## PA1665 FHA domain-containing protein in Pseudomonas aeruginosa [Q9I360]

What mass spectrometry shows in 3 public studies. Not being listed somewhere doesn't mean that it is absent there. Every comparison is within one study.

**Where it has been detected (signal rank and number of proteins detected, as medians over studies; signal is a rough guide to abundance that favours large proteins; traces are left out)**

cultured cells | no. 1800 of 3800 (2 studies, 1400 to 2200)

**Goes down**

Pseudomonas aeruginosa cultured in LB medium to early stationary phase | oxaborole-resistant mutant 10 vs wild type | 2.4-fold (n=4)
Pseudomonas aeruginosa PAO1 cells | 10 µM D3 vs DMSO | 2-fold (n=4)